Drosophila melanogaster Patr-1 – Protein associated with topo II related-1, isoform A

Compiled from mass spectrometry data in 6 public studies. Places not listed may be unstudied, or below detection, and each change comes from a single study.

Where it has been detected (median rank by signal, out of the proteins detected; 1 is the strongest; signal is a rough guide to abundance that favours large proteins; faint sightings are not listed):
S2R+ cells — #1600 of 4200 (1 study)
larva — #2900 of 5100 (2 studies, 2300 to 3400)
prepupa — #3400 of 6900 (1 study)
head — #3500 of 5800 (2 studies, 3200 to 3800)

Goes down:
indirect flight muscles of adult Drosophila melanogaster | salm knockdown vs wild type | 2.2x (n=2)
whole third instar Drosophila melanogaster larvae | heterozygous tim14 mutation vs mtDNA mutator alone | 1.6x (n=4)